Title: Clostridioides difficile Radical SAM-superfamily protein (CD630_11580)

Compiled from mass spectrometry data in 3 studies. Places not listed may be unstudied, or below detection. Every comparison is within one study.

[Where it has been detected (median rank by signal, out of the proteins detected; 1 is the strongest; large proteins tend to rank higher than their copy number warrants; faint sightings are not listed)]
- cultured cells (Clostridioides difficile with Agathobacter rectalis) — rank 520 of 1700 (1 study)
- cultured cells — rank 660 of 1600 (3 studies, 440 to 880)

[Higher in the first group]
- co-culture with Agathobacter rectalis vs mono-culture [Clostridioides difficile 630 grown anaerobically in mGAM medium]: 2.1-fold (n=4)